## DNAH5 – Dynein axonemal heavy chain 5 in Homo sapiens

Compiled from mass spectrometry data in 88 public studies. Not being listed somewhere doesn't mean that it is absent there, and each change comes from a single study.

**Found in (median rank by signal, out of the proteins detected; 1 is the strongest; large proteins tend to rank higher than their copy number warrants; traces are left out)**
lymph node — rank 81 of 2000 (1 study)
nasal epithelium ALI culture — rank 140 of 4300 (1 study)
nasal epithelium ALI culture (Homo sapiens with Severe acute respiratory syndrome coronavirus 2) — rank 150 of 4300 (1 study)
small airway — rank 160 of 2600 (1 study)
valve interstitial cells — rank 280 of 7600 (1 study)
interventricular septum — rank 250 of 5400 (1 study)
honeycomb cyst airway — rank 230 of 3500 (1 study)
thyroid — rank 180 of 1900 (1 study)
air-liquid interface bronchial epithelial cultures (Homo sapiens with Rhinovirus C) — rank 280 of 1900 (1 study)
brain microvascular endothelial cells — rank 490 of 4100 (3 studies, 170 to 1900)
lung airway cells — rank 300 of 1500 (1 study)
MO3.13 cells — rank 360 of 1700 (2 studies, 320 to 390)
HepaRG cells — rank 400 of 1800 (1 study)
bronchoalveolar lavage fluid — rank 640 of 4600 (1 study)
colorectal tumor — rank 1400 of 8000 (2 studies, 200 to 2600)
HSB-2 cells — rank 1000 of 3300 (1 study)
bronchial epithelial cells — rank 1300 of 3700 (1 study)
lymphoma cell lines — rank 2200 of 9100 (1 study)
skeletal muscle — rank 1600 of 4600 (2 studies, 960 to 2300)
MKL-1 cells (Homo sapiens with Merkel cell polyomavirus) — rank 1700 of 3900 (1 study)
WaGa cells (Homo sapiens with Merkel cell polyomavirus) — rank 1700 of 4000 (1 study)
OVCAR-8 cells — rank 2200 of 6000 (1 study)
esophagus — rank 1700 of 3400 (1 study)
pancreatic islets — rank 2000 of 4700 (1 study)
sputum — rank 1500 of 2600 (1 study)
KGN cells — rank 2100 of 4100 (1 study)
sperm — rank 2500 of 5000 (2 studies, 2100 to 2800)
metastatic pancreatic ductal adenocarcinoma tumor — rank 2900 of 7000 (1 study)
osteoblasts — rank 3000 of 7100 (1 study)
bone marrow mesenchymal stem cells — rank 3000 of 7100 (1 study)
heart left ventricle — rank 2600 of 5300 (2 studies, 240 to 5000)
A375 cells — rank 2600 of 4700 (3 studies, 1700 to 3500)
blood neutrophils — rank 2500 of 4000 (1 study)
T cells — rank 2900 of 5400 (1 study)
iPSC-derived macrophages — rank 3900 of 9100 (1 study)
aortic endothelial cells — rank 2500 of 3700 (1 study)
Jurkat cells — rank 3800 of 8800 (2 studies, 2800 to 4900)
giant cell tumor of bone cells — rank 3500 of 7000 (1 study)
monocyte-derived mature dendritic cells (Homo sapiens with Human alphaherpesvirus 1) — rank 2600 of 3900 (1 study)
mature monocyte-derived dendritic cells — rank 2600 of 3800 (1 study)
monocyte-derived mature dendritic cells — rank 2700 of 3900 (1 study)
HCT116 cells — rank 3300 of 5500 (3 studies, 2300 to 3800)
A549 cells — rank 3700 of 6900 (4 studies, 1600 to 4600)
osteosarcoma cells — rank 3800 of 7100 (1 study)
gastric cancer cell lines — rank 4000 of 7500 (1 study)
HBEC3-KT cells — rank 3100 of 4600 (1 study)
Caco-2 cells (Homo sapiens with Severe acute respiratory syndrome coronavirus 2) — rank 3300 of 4900 (1 study)
head and neck squamous cell carcinoma tumor — rank 4600 of 9200 (1 study)
HAP1 cells — rank 3700 of 6100 (2 studies, 3000 to 4400)
lung — rank 3900 of 6600 (2 studies, 1500 to 6400)
SEM cells — rank 4500 of 8100 (1 study)
iPSC-derived retinal pigment epithelium — rank 4400 of 7600 (1 study)
A549-ACE2 cells — rank 4100 of 6300 (1 study)
peripheral blood mononuclear cells — rank 4100 of 6300 (1 study)
HEK293 cells — rank 4400 of 7200 (2 studies, 3700 to 5200)
PANC-1 cells — rank 4900 of 8600 (1 study)
U1 cells (Homo sapiens with Human immunodeficiency virus 1) — rank 4400 of 6400 (1 study)
SKOV3-IP1 cells — rank 4300 of 6300 (1 study)
Mast97 cells — rank 5100 of 8700 (1 study)
A549-ACE2 cells (Homo sapiens with Severe acute respiratory syndrome coronavirus 2) — rank 4400 of 6300 (1 study)
white matter — rank 4600 of 6900 (1 study)
HaCaT cells — rank 4900 of 7700 (2 studies, 3600 to 6100)
A-498 cells — rank 4800 of 7400 (1 study)
kidney tubulointerstitium — rank 4600 of 6800 (1 study)
fibroblasts — rank 4600 of 6800 (1 study)
MAST109 cells — rank 5300 of 8700 (1 study)
Huh7 cells — rank 4900 of 7400 (1 study)
ovarian tumor — rank 6200 of 8900 (1 study)
embryoid bodies — rank 6500 of 9500 (1 study)
induced pluripotent stem cells — rank 6700 of 9600 (1 study)

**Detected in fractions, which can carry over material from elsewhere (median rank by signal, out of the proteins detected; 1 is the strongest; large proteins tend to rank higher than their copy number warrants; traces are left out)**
MDA-MB-231 cells, mitochondria — rank 57 of 2100 (1 study)
brain microvascular endothelial cells, extracellular vesicles — rank 500 of 2900 (1 study)
neuroblastoma xenograft, plasma membrane — rank 780 of 4300 (1 study)
T47D cells, mitochondria — rank 580 of 2100 (1 study)
A549 cells, late endosomes (Homo sapiens with Influenza A virus) — rank 2200 of 7200 (1 study)

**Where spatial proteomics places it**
actin cytoskeleton, cytosol — HEK293 cells

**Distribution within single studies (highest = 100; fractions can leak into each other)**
MDA-MB-231 cells mitochondria 100, T47D cells mitochondria 6, MCF-12F cells mitochondria 3

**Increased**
doxycycline-induced EWSR1-FLI1 knockdown vs untreated — human A673 Ewing sarcoma cells with doxycycline-inducible EWSR1-FLI1 shRNA — 1.8-fold (n=3)
doxycycline-induced EWSR1-FLI1 knockdown vs untreated — human CHLA-10 Ewing sarcoma cells with doxycycline-inducible EWSR1-FLI1 shRNA — 1.9-fold (n=3)
ATP6V1E1 knockdown vs non-targeting control — lysosomes isolated by Lyso-IP from human K562 CRISPRi cells (total lysosomal extract) — 1.7-fold (n=3)
doxycycline-induced EWSR1-FLI1 knockdown vs untreated — human MHH-ES-1 Ewing sarcoma cells with doxycycline-inducible EWSR1-FLI1 shRNA — 2.4-fold (n=3)
E14 (1 µM, 18 h) vs DMSO — human MM.1S multiple myeloma cells — 2.5-fold (n=4)
doxycycline-induced EWSR1-FLI1 knockdown vs untreated — human RD-ES Ewing sarcoma cells with doxycycline-inducible EWSR1-FLI1 shRNA — 1.6-fold (n=3)
prostratin vs untreated — human U1 promonocytic cells latently infected with HIV-1 — 1.3-fold (n=3)
DON vs untreated — human U1 promonocytic cells latently infected with HIV-1 — 1.8-fold (n=3)

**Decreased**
alpha variant SARS-CoV-2 (3 days) vs not infected — human Calu-3 lung adenocarcinoma cells — 1.4-fold (n=3)
YRDC knockdown vs control knockdown, both in high threonine medium — human GSC456 glioblastoma stem cells — 1.5-fold (n=4)
narciclasine (24 h) vs DMSO — human HMC3 microglial cells — 1.8-fold (n=3)
Torin2 (24 h) vs DMSO — human HMC3 microglial cells — 1.7-fold (n=3)
day 10 vs day 0 of neuronal differentiation — H9 human embryonic stem cells differentiating into induced neurons by NGN2 induction — 1.4-fold (n=2)
day 12 vs day 0 of neuronal differentiation — H9 human embryonic stem cells differentiating into induced neurons by NGN2 induction — 1.5-fold (n=2)
enlarged cells vs contact-inhibited cells, both in palbociclib for 6 days — human RPE1 cells arrested in G1 with palbociclib — 1.7-fold (n=3)
prostratin vs untreated — human U937 promonocytic cells — 1.6-fold (n=3)

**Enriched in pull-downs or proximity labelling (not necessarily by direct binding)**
673A-Ald probe pull-down vs DMSO no-probe control — streptavidin pull-downs from human cells with doxycycline-induced NRAS Q61R expression after 14 days of senescence induction — 4.8-fold (n=4)

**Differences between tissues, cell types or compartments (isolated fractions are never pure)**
late vs early endosomes, infected without amphotericin B — Homo sapiens A549 cells — 1.6-fold higher (n=3)
FOXJ1-positive vs FOXJ1-negative epithelium — laser-microdissected epithelial cells from human fallopian tube lesions and high-grade serous carcinoma — 3.4-fold higher (n=25)